Oxidized phospholipids in human MDA-MB-231 breast cancer cells after 6 h of 10 µM RSL3 versus DMSO

Cells of the MDA-MB-231 line, a model of triple-negative breast cancer, were treated for 6 h with RSL3 or with its DMSO vehicle. RSL3 inhibits GPX4, the selenoenzyme that converts membrane phospholipid hydroperoxides to harmless alcohols, and it is widely used to induce ferroptosis. A targeted assay measured oxidized forms of PE, PC and PI bearing arachidonoyl (20:4) or adrenoyl (22:4) chains. Each oxidized form combines several isomers that carry one, two or three added oxygens.

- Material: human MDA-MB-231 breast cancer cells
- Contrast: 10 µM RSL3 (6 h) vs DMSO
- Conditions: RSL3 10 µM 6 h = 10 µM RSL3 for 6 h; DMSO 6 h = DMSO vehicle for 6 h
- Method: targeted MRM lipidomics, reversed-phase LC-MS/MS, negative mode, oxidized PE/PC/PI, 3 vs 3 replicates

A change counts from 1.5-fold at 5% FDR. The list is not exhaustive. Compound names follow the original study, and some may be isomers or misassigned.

Of 26 compounds tested, 8 were higher and none lower in “RSL3 10 µM 6 h” than in “DMSO 6 h”.

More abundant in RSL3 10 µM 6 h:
PE 16:0/20:4;O3: 4.9x, 3/3 agree; PE 18:0/22:4;O3 (tentative): 4.4x, 3/3 agree; PE 16:0/22:4;O3 (tentative): 4.3x, 3/3 agree; PE 18:0/20:4;O3: 3.2x, 3/3 agree; PE 18:0/22:4;O2 (tentative): 3.2x, 3/3 agree; PE 16:0/20:4;O: 1.7x, 3/3 agree; PE 18:1/20:4;O3: 1.7x, 3/3 agree; PE 16:0/22:4;O2 (tentative): 1.5x, 3/3 agree.

All the increases are in oxidized PE carrying arachidonoyl or adrenoyl chains. The largest rises, around 3- to 5-fold, are mostly in species with three added oxygens. Species containing 22:4 are tentatively identified.